Heterogeneous nuclear ribonucleoprotein L2 (hnrnpl2), Danio rerio

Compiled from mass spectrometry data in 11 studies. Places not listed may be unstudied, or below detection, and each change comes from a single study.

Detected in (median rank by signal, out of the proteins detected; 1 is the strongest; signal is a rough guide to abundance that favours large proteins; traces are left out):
* PAC2 cells: #500 of 6400 (1 study)
* larva: #370 of 1300 (1 study)
* liver: #1100 of 5200 (1 study)
* testis: #620 of 1100 (1 study)
* eye: #990 of 2700 (1 study)
* embryo: #990 of 2700 (2 studies, 980 to 1000)
* endothelial cells: #870 of 2000 (1 study)
* atrium: #1600 of 5300 (1 study)
* ventricle: #1800 of 5000 (1 study)
* sperm: #1800 of 4700 (1 study)
* larval trunk: #2100 of 5700 (1 study)